SUN1 Sad1 and UNC84 domain containing 1, Chlorocebus sabaeus

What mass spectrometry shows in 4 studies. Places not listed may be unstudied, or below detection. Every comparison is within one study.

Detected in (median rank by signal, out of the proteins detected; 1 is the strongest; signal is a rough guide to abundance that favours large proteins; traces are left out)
• Vero E6 cells (Chlorocebus sabaeus with Severe acute respiratory syndrome coronavirus 2)  #960 of 4300 (2 studies, 740 to 1200)
• COS-7 cells  #1500 of 7900 (1 study)
• Vero E6 cells  #2600 of 5100 (2 studies, 1100 to 4100)